**5576170 (Nucleoside diphosphate kinase) in Aedes aegypti [Q16MB4]**

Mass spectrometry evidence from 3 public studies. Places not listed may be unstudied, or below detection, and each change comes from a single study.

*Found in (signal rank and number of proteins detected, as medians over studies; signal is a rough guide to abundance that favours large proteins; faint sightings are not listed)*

• Aag-2 cells [rank 7 of 1400 (1 study)]
• Aag-2 cells (Aedes aegypti with Chikungunya virus) [rank 8 of 1300 (1 study)]
• larva [rank 44 of 860 (1 study)]
• embryo (Aedes aegypti with Wolbachia pipientis) [rank 94 of 1000 (1 study)]
• adult female [rank 68 of 450 (1 study)]
• testis (Aedes aegypti with Wolbachia pipientis) [rank 320 of 2400 (1 study)]

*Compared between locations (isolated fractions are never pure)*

• early embryo vs testis, in Aedes aegypti: 2.1x higher (n=3)